MEC1 – Serine/threonine-protein kinase MEC1, Saccharomyces cerevisiae

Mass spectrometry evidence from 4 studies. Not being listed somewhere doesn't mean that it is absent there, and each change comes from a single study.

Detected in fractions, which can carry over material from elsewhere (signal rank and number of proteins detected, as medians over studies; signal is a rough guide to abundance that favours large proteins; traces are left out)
  cultured cells, chromatin; rank 880 of 4300 (2 studies, 610 to 1200)

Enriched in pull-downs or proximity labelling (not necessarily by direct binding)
  anti-GFP pull-downs from phosphate-starved Saccharomyces cerevisiae cells; GFP-Atg11 pull-down vs GFP alone: quantified only in Atg11 with Pho81 (n=4)
  GFP-Trap pull-downs from baker's yeast cells; Pwp2-GFP pull-down vs GFP alone, both with b2-DHFR clogger induced: quantified only in Pwp2 clogger (n=4)